Title: UBE2K knockdown versus control shRNA in human H9 embryonic stem cells

Undifferentiated human H9 embryonic stem cells were stably transduced with one of two independent lentiviral shRNAs against UBE2K, or with a non-targeting control shRNA, and whole-cell lysates were compared by label-free proteomics. UBE2K is an E2 ubiquitin-conjugating enzyme that is abundant in pluripotent cells; it helps polyubiquitinate histone H3 for proteasomal degradation and keeps H3K9 trimethylation low. Its loss does not by itself cause the cells to differentiate.

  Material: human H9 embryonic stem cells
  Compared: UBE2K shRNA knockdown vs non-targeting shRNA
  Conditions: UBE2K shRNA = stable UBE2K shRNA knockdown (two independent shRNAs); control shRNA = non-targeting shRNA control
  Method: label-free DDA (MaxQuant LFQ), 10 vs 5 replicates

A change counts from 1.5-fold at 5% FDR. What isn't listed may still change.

Of 4581 proteins tested, 1 was higher and 2 lower in “UBE2K shRNA” than in “control shRNA”.

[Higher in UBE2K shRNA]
Serine/threonine-protein phosphatase PP1-gamma catalytic subunit (PPP1CC): 1.7×, 10/10 agree, q=0.0004.

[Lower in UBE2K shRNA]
Transgelin (TAGLN): 2.8×, 10/10 agree, q=0.009; Annexin A3 (ANXA3): 1.6×, 10/10 agree, q=0.03.

Transgelin and annexin A3 are lower and the PP1-gamma catalytic subunit is higher. UBE2K itself falls only modestly, and more with one hairpin than the other, so knockdown is partial. Transgelin is typical of spontaneously differentiating, mesenchymal-like cells in stem cell cultures, so its drop may partly reflect culture composition rather than a direct effect of UBE2K.